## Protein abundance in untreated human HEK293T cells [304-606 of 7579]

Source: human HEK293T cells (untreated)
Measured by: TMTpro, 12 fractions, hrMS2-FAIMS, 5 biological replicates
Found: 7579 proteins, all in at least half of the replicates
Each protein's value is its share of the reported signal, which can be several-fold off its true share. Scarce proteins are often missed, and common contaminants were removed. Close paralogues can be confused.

Caprin-1 (CAPRIN1): 590 ppm; Dynactin subunit 1 (DCTN1): 590 ppm; Proliferating cell nuclear antigen (PCNA): 590 ppm; Band 4.1-like protein 3 (EPB41L3): 590 ppm; 26S proteasome non-ATPase regulatory subunit 10 (PSMD10): 580 ppm; Cytosol aminopeptidase (LAP3): 580 ppm; Cell division cycle 5-like protein (CDC5L): 580 ppm; RuvB-like 2 (RUVBL2): 580 ppm; Transaldolase (TALDO1): 580 ppm; Eukaryotic translation initiation factor 5B (EIF5B): 570 ppm; Clathrin light chain B (CLTB): 570 ppm; Eukaryotic peptide chain release factor subunit 1 (ETF1): 570 ppm; Nucleolar RNA helicase 2 (DDX21): 570 ppm; Inosine-5'-monophosphate dehydrogenase 1 (IMPDH1): 570 ppm; Adenylyl cyclase-associated protein 1 (CAP1): 570 ppm; Pre-mRNA-processing factor 6 (PRPF6): 570 ppm; BolA-like protein 2 (BOLA2): 570 ppm; Phosphoglucomutase-1 (PGM1): 560 ppm; ATP-dependent RNA helicase DDX50 (DDX50): 560 ppm; Eukaryotic translation initiation factor 3 subunit C-like protein (EIF3CL): 560 ppm; Large ribosomal subunit protein eL24 (RPL24): 560 ppm; Tryptophan--tRNA ligase, cytoplasmic (WARS1): 560 ppm.
Chromosome-associated kinesin KIF4A (KIF4A): 560 ppm; Arginine and glutamate-rich protein 1 (ARGLU1): 560 ppm; Eukaryotic initiation factor 4A-II (EIF4A2): 560 ppm; Pericentriolar material 1 protein (PCM1): 560 ppm; Serine/threonine-protein kinase 24 (STK24): 560 ppm; Septin-9 (SEPTIN9): 560 ppm; Methionine--tRNA ligase, cytoplasmic (MARS1): 560 ppm; Glucose-6-phosphate isomerase (GPI): 550 ppm; La-related protein 1 (LARP1): 550 ppm; Filamin-C (FLNC): 550 ppm; Microtubule-actin cross-linking factor 1, isoforms 1/2/3/4/5 (MACF1): 550 ppm; Structural maintenance of chromosomes protein 4 (SMC4): 550 ppm; Zinc finger CCCH domain-containing protein 11A (ZC3H11A): 550 ppm; Inorganic pyrophosphatase (PPA1): 540 ppm; TAR DNA-binding protein 43 (TARDBP): 540 ppm; Nucleosome assembly protein 1-like 1 (NAP1L1): 540 ppm; Protein DEK (DEK): 540 ppm; Serine/threonine-protein phosphatase PP1-alpha catalytic subunit (PPP1CA): 540 ppm; DNA topoisomerase 1 (TOP1): 540 ppm; Aspartate aminotransferase, mitochondrial (GOT2): 540 ppm; Ubiquitin-conjugating enzyme E2 L3 (UBE2L3): 540 ppm; Profilin-1 (PFN1): 540 ppm.
Glycine--tRNA ligase (GARS1): 540 ppm; Poly(U)-binding-splicing factor PUF60 (PUF60): 540 ppm; Serine/arginine-rich splicing factor 7 (SRSF7): 530 ppm; Calcium-binding protein 39 (CAB39): 530 ppm; Neutral alpha-glucosidase AB (GANAB): 530 ppm; Ribosomal protein uL24-like (RPL26L1): 530 ppm; Translin (TSN): 530 ppm; Hsc70-interacting protein (ST13): 530 ppm; Eukaryotic translation initiation factor 2 subunit 1 (EIF2S1): 530 ppm; Peroxiredoxin-4 (PRDX4): 520 ppm; BAG family molecular chaperone regulator 3 (BAG3): 520 ppm; Ribonuclease inhibitor (RNH1): 520 ppm; 6-phosphogluconate dehydrogenase, decarboxylating (PGD): 520 ppm; Bromodomain-containing protein 4 (BRD4): 520 ppm; Phenylalanine--tRNA ligase beta subunit (FARSB): 520 ppm; GRIP and coiled-coil domain-containing protein 2 (GCC2): 510 ppm; RNA-binding motif protein, X chromosome (RBMX): 510 ppm; Activator of 90 kDa heat shock protein ATPase homolog 1 (AHSA1): 510 ppm; Inosine-5'-monophosphate dehydrogenase 2 (IMPDH2): 510 ppm; Trifunctional purine biosynthetic protein adenosine-3 (GART): 510 ppm; DnaJ homolog subfamily A member 2 (DNAJA2): 510 ppm; Exosome complex exonuclease RRP44 (DIS3): 510 ppm.
Afadin (AFDN): 510 ppm; Stathmin (STMN1): 510 ppm; Alpha-taxilin (TXLNA): 510 ppm; Targeting protein for Xklp2 (TPX2): 510 ppm; DNA (cytosine-5)-methyltransferase 1 (DNMT1): 510 ppm; Carbonyl reductase [NADPH] 1 (CBR1): 510 ppm; Condensin complex subunit 2 (NCAPH): 510 ppm; Heterogeneous nuclear ribonucleoprotein Q (SYNCRIP): 500 ppm; High mobility group nucleosome-binding domain-containing protein 3 (HMGN3): 500 ppm; Rab GTPase-binding effector protein 1 (RABEP1): 500 ppm; Protein phosphatase 1G (PPM1G): 500 ppm; Small ribosomal subunit protein uS14 (RPS29): 500 ppm; Large ribosomal subunit protein eL33 (RPL35A): 500 ppm; Succinate dehydrogenase [ubiquinone] flavoprotein subunit, mitochondrial (SDHA): 500 ppm; Guanine nucleotide-binding protein-like 3 (GNL3): 500 ppm; Glutathione S-transferase P (GSTP1): 500 ppm; Eukaryotic translation initiation factor 2 subunit 3 (EIF2S3): 500 ppm; Ribosomal protein eL42-like (RPL36AL): 500 ppm; Thioredoxin domain-containing protein 5 (TXNDC5): 500 ppm; Serine/threonine-protein phosphatase 1 regulatory subunit 10 (PPP1R10): 500 ppm; Heterogeneous nuclear ribonucleoprotein A1 (HNRNPA1): 500 ppm; SURP and G-patch domain-containing protein 2 (SUGP2): 500 ppm.
Elongation factor Tu, mitochondrial (TUFM): 500 ppm; Centromere-associated protein E (CENPE): 500 ppm; 26S proteasome regulatory subunit 7 (PSMC2): 500 ppm; Tight junction protein 1 (TJP1): 500 ppm; Aspartate--tRNA ligase, cytoplasmic (DARS1): 500 ppm; Bifunctional purine biosynthesis protein ATIC (ATIC): 500 ppm; Probable ATP-dependent RNA helicase DDX27 (DDX27): 490 ppm; Cysteine and histidine-rich domain-containing protein 1 (CHORDC1): 490 ppm; Large ribosomal subunit protein eL19 (RPL19): 490 ppm; Septin-8 (SEPTIN8): 490 ppm; Microtubule-associated protein 1B (MAP1B): 490 ppm; Rho-associated protein kinase 2 (ROCK2): 490 ppm; Nuclear protein localization protein 4 homolog (NPLOC4): 490 ppm; Adenosylhomocysteinase 3 (AHCYL2): 490 ppm; Heat shock 70 kDa protein 4L (HSPA4L): 490 ppm; Zinc finger CCCH domain-containing protein 18 (ZC3H18): 490 ppm; Serine/arginine-rich splicing factor 8 (SRSF8): 490 ppm; Large ribosomal subunit protein eL15 (RPL15): 490 ppm; Rab GDP dissociation inhibitor beta (GDI2): 480 ppm; Ornithine aminotransferase, mitochondrial (OAT): 480 ppm; Eukaryotic translation initiation factor 4B (EIF4B): 480 ppm; TATA element modulatory factor (TMF1): 480 ppm.
Large ribosomal subunit protein eL36 (RPL36): 480 ppm; Exosome RNA helicase MTR4 (MTREX): 480 ppm; DNA mismatch repair protein Msh2 (MSH2): 480 ppm; Enoyl-CoA hydratase, mitochondrial (ECHS1): 480 ppm; LIM domain and actin-binding protein 1 (LIMA1): 480 ppm; Small ribosomal subunit protein eS12 (RPS12): 480 ppm; GTP-binding protein 4 (GTPBP4): 480 ppm; ATP-binding cassette sub-family F member 2 (ABCF2): 480 ppm; Protein Mis18-alpha (MIS18A): 470 ppm; Ankyrin repeat domain-containing protein 17 (ANKRD17): 470 ppm; Calcium homeostasis endoplasmic reticulum protein (CHERP): 470 ppm; Small ribosomal subunit protein uS7 (RPS5): 470 ppm; Heterogeneous nuclear ribonucleoprotein L (HNRNPL): 470 ppm; RNA polymerase II-associated protein 3 (RPAP3): 470 ppm; Large ribosomal subunit protein uL11 (RPL12): 470 ppm; Non-selective voltage-gated ion channel VDAC3 (VDAC3): 470 ppm; Histone deacetylase 1 (HDAC1): 470 ppm; Squamous cell carcinoma antigen recognized by T-cells 3 (SART3): 470 ppm; Probable ATP-dependent RNA helicase DDX47 (DDX47): 470 ppm; Eukaryotic translation initiation factor 3 subunit B (EIF3B): 470 ppm; Interleukin enhancer-binding factor 2 (ILF2): 470 ppm; Lysine--tRNA ligase (KARS1): 470 ppm.
Far upstream element-binding protein 3 (FUBP3): 470 ppm; Anamorsin (CIAPIN1): 470 ppm; Fermitin family homolog 2 (FERMT2): 470 ppm; Heterogeneous nuclear ribonucleoprotein H2 (HNRNPH2): 460 ppm; PHD finger protein 3 (PHF3): 460 ppm; A-kinase anchor protein 9 (AKAP9): 460 ppm; Eukaryotic translation initiation factor 2 subunit 2 (EIF2S2): 460 ppm; Structural maintenance of chromosomes flexible hinge domain-containing protein 1 (SMCHD1): 460 ppm; Probable ATP-dependent RNA helicase DDX46 (DDX46): 460 ppm; Synapse-associated protein 1 (SYAP1): 460 ppm; Acetyl-CoA acetyltransferase, mitochondrial (ACAT1): 460 ppm; U4/U6.U5 tri-snRNP-associated protein 1 (SART1): 460 ppm; Luc7-like protein 3 (LUC7L3): 460 ppm; Protein enabled homolog (ENAH): 460 ppm; Translationally-controlled tumor protein (TPT1): 450 ppm; WD40 repeat-containing protein SMU1 (SMU1): 450 ppm; Dihydropyrimidinase-related protein 3 (DPYSL3): 450 ppm; GMP synthase [glutamine-hydrolyzing] (GMPS): 450 ppm; Nucleolar transcription factor 1 (UBTF): 450 ppm; La-related protein 4 (LARP4): 450 ppm; Prohibitin 1 (PHB1): 450 ppm; Tropomyosin alpha-3 chain (TPM3): 450 ppm.
Actin, cytoplasmic 2 (ACTG1): 450 ppm; Regulator of chromosome condensation (RCC1): 450 ppm; ATP-binding cassette sub-family E member 1 (ABCE1): 450 ppm; Large ribosomal subunit protein uL15 (RPL27A): 450 ppm; Calreticulin (CALR): 450 ppm; Talin-2 (TLN2): 450 ppm; Kinesin-1 heavy chain (KIF5B): 450 ppm; Nuclear pore complex protein Nup93 (NUP93): 450 ppm; Coatomer subunit alpha (COPA): 450 ppm; Alcohol dehydrogenase class-3 (ADH5): 440 ppm; Eukaryotic translation initiation factor 3 subunit I (EIF3I): 440 ppm; Ribosome biogenesis protein BMS1 homolog (BMS1): 440 ppm; Peroxisomal multifunctional enzyme type 2 (HSD17B4): 440 ppm; Zinc finger CCCH domain-containing protein 15 (ZC3H15): 440 ppm; Protein-L-isoaspartate(D-aspartate) O-methyltransferase (PCMT1): 440 ppm; AP-2 complex subunit beta (AP2B1): 440 ppm; Coatomer subunit beta' (COPB2): 440 ppm; 26S proteasome non-ATPase regulatory subunit 13 (PSMD13): 440 ppm; Small ribosomal subunit protein uS17 (RPS11): 440 ppm; CD2-associated protein (CD2AP): 440 ppm; Adenylosuccinate synthetase isozyme 2 (ADSS2): 440 ppm; Large ribosomal subunit protein eL18 (RPL18): 440 ppm.
D-3-phosphoglycerate dehydrogenase (PHGDH): 430 ppm; ESF1 homolog (ESF1): 430 ppm; Parafibromin (CDC73): 430 ppm; Core histone macro-H2A.1 (MACROH2A1): 430 ppm; Cation-independent mannose-6-phosphate receptor (IGF2R): 430 ppm; Nuclear pore complex protein Nup50 (NUP50): 430 ppm; Puromycin-sensitive aminopeptidase (NPEPPS): 430 ppm; Heterogeneous nuclear ribonucleoprotein A0 (HNRNPA0): 430 ppm; Protein IWS1 homolog (IWS1): 430 ppm; Eukaryotic translation initiation factor 3 subunit E (EIF3E): 430 ppm; Mitochondrial import inner membrane translocase subunit TIM44 (TIMM44): 430 ppm; Lysine-specific demethylase 3B (KDM3B): 430 ppm; Exosome complex component 10 (EXOSC10): 430 ppm; Armadillo repeat-containing protein 6 (ARMC6): 430 ppm; Apoptosis-inducing factor 1, mitochondrial (AIFM1): 430 ppm; Drebrin (DBN1): 430 ppm; Serine/threonine-protein phosphatase 5 (PPP5C): 430 ppm; Spermatid perinuclear RNA-binding protein (STRBP): 420 ppm; Transgelin-2 (TAGLN2): 420 ppm; Signal recognition particle subunit SRP72 (SRP72): 420 ppm; Annexin A11 (ANXA11): 420 ppm; Coatomer subunit delta (ARCN1): 420 ppm.
Serine/threonine-protein phosphatase PP1-gamma catalytic subunit (PPP1CC): 420 ppm; Histone deacetylase complex subunit SAP18 (SAP18): 420 ppm; Angiomotin (AMOT): 420 ppm; Ubiquitin-associated protein 2-like (UBAP2L): 420 ppm; Biorientation of chromosomes in cell division protein 1-like 1 (BOD1L1): 420 ppm; Kanadaptin (SLC4A1AP): 420 ppm; Clathrin light chain A (CLTA): 420 ppm; WD repeat-containing protein 1 (WDR1): 420 ppm; Citrate synthase, mitochondrial (CS): 420 ppm; Golgin subfamily A member 3 (GOLGA3): 420 ppm; Protein Red (IK): 420 ppm; Bifunctional phosphoribosylaminoimidazole carboxylase/phosphoribosylaminoimidazole succinocarboxamide synthetase (PAICS): 420 ppm; RNA-binding protein 12B (RBM12B): 420 ppm; Mitochondrial disaggregase (CLPB): 420 ppm; RNA cytidine acetyltransferase (NAT10): 420 ppm; Glutathione reductase, mitochondrial (GSR): 420 ppm; Protein phosphatase 1 regulatory subunit 12A (PPP1R12A): 410 ppm; Omega-amidase NIT2 (NIT2): 410 ppm; Ubiquitin carboxyl-terminal hydrolase isozyme L1 (UCHL1): 410 ppm; Peptidyl-prolyl cis-trans isomerase G (PPIG): 410 ppm; Thyroid receptor-interacting protein 11 (TRIP11): 410 ppm; 2',3'-cyclic-nucleotide 3'-phosphodiesterase (CNP): 410 ppm.
Small ribosomal subunit protein uS12 (RPS23): 410 ppm; Aldehyde dehydrogenase X, mitochondrial (ALDH1B1): 410 ppm; Zinc finger RNA-binding protein (ZFR): 410 ppm; Small nuclear ribonucleoprotein-associated proteins B and B' (SNRPB): 410 ppm; Thioredoxin (TXN): 400 ppm; Mitochondrial import receptor subunit TOM70 (TOMM70): 400 ppm; Complement component 1 Q subcomponent-binding protein, mitochondrial (C1QBP): 400 ppm; Acidic leucine-rich nuclear phosphoprotein 32 family member B (ANP32B): 400 ppm; RNA transcription, translation and transport factor protein (RTRAF): 400 ppm; Phosphoribosyltransferase domain-containing protein 1 (PRTFDC1): 400 ppm; Proteasome subunit alpha type-6 (PSMA6): 400 ppm; Thioredoxin-dependent peroxide reductase, mitochondrial (PRDX3): 400 ppm; Cyclin-dependent kinase 11B (CDK11B): 400 ppm; Non-selective voltage-gated ion channel VDAC1 (VDAC1): 400 ppm; Zinc finger protein 638 (ZNF638): 400 ppm; Melanoma-associated antigen D2 (MAGED2): 400 ppm; LRP chaperone MESD (MESD): 400 ppm; WD repeat-containing protein 70 (WDR70): 400 ppm; Pre-mRNA-processing factor 40 homolog A (PRPF40A): 400 ppm; Adenylate kinase 2, mitochondrial (AK2): 400 ppm; Fructose-bisphosphate aldolase C (ALDOC): 400 ppm; 26S proteasome regulatory subunit 10B (PSMC6): 400 ppm.
Kinesin-like protein KIF2C (KIF2C): 400 ppm; Large ribosomal subunit protein eL8 (RPL7A): 400 ppm; V-type proton ATPase subunit C 1 (ATP6V1C1): 400 ppm; Protein PRRC2A (PRRC2A): 400 ppm; AP-2 complex subunit alpha-1 (AP2A1): 390 ppm; DNA-directed RNA polymerase II subunit RPB1 (POLR2A): 390 ppm; Serine/arginine-rich splicing factor 3 (SRSF3): 390 ppm; Stalled ribosome sensor GCN1 (GCN1): 390 ppm; Glyoxalase domain-containing protein 4 (GLOD4): 390 ppm; Alpha-centractin (ACTR1A): 390 ppm; 17S U2 SnRNP complex component HTATSF1 (HTATSF1): 390 ppm; Cullin-associated NEDD8-dissociated protein 1 (CAND1): 390 ppm; C-Jun-amino-terminal kinase-interacting protein 4 (SPAG9): 390 ppm; ATP-dependent RNA helicase DDX18 (DDX18): 390 ppm; Insulin-like growth factor 2 mRNA-binding protein 2 (IGF2BP2): 390 ppm; SWI/SNF-related matrix-associated actin-dependent regulator of chromatin subfamily A member 1 (SMARCA1): 390 ppm; Spartin (SPART): 390 ppm; Adenosylhomocysteinase (AHCY): 390 ppm; Zinc finger CCCH-type antiviral protein 1 (ZC3HAV1): 390 ppm; E3 ubiquitin-protein ligase BRE1B (RNF40): 390 ppm; DNA replication licensing factor MCM5 (MCM5): 390 ppm; Small ribosomal subunit protein eS6 (RPS6): 390 ppm.
Protein PRRC2B (PRRC2B): 390 ppm; Calnexin (CANX): 390 ppm; 26S proteasome non-ATPase regulatory subunit 12 (PSMD12): 390 ppm; Transcription elongation factor SPT6 (SUPT6H): 390 ppm; Eukaryotic translation initiation factor 2A (EIF2A): 380 ppm; DNA replication licensing factor MCM7 (MCM7): 380 ppm; Prelamin-A/C (LMNA): 380 ppm; Copine-3 (CPNE3): 380 ppm; HBS1-like protein (HBS1L): 380 ppm; Protein flightless-1 homolog (FLII): 380 ppm; Cullin-4B (CUL4B): 380 ppm; DNA topoisomerase 2-beta (TOP2B): 380 ppm; Hydroxyacyl-coenzyme A dehydrogenase, mitochondrial (HADH): 380 ppm; Small subunit processome component 20 homolog (UTP20): 380 ppm; Sorting nexin-5 (SNX5): 380 ppm; Large ribosomal subunit protein uL1 (RPL10A): 380 ppm; RNA polymerase-associated protein RTF1 homolog (RTF1): 380 ppm; 4-trimethylaminobutyraldehyde dehydrogenase (ALDH9A1): 380 ppm; RNA-binding protein 25 (RBM25): 380 ppm; Nuclear cap-binding protein subunit 3 (NCBP3): 380 ppm; Ras GTPase-activating protein-binding protein 1 (G3BP1): 380 ppm; Condensin complex subunit 1 (NCAPD2): 380 ppm.
Ran-specific GTPase-activating protein (RANBP1): 380 ppm; Proteasome subunit alpha type-5 (PSMA5): 380 ppm; Cytosolic acyl coenzyme A thioester hydrolase (ACOT7): 380 ppm; E3 ubiquitin-protein ligase RBBP6 (RBBP6): 380 ppm; Protein RRP5 homolog (PDCD11): 380 ppm; Transcription factor BTF3 homolog 4 (BTF3L4): 380 ppm; Pyruvate dehydrogenase E1 component subunit alpha, somatic form, mitochondrial (PDHA1): 380 ppm; Mitochondrial import receptor subunit TOM34 (TOMM34): 380 ppm; Pre-mRNA-processing factor 19 (PRPF19): 380 ppm; Epidermal growth factor receptor substrate 15-like 1 (EPS15L1): 380 ppm; Dynamin-like GTPase OPA1, mitochondrial (OPA1): 380 ppm; RNA-binding protein 28 (RBM28): 380 ppm; Dynactin subunit 2 (DCTN2): 380 ppm; Cytochrome b-c1 complex subunit 2, mitochondrial (UQCRC2): 380 ppm; Platelet-activating factor acetylhydrolase IB subunit beta (PAFAH1B1): 370 ppm; DNA-directed RNA polymerases I, II, and III subunit RPABC1 (POLR2E): 370 ppm; Protein 4.1 (EPB41): 370 ppm.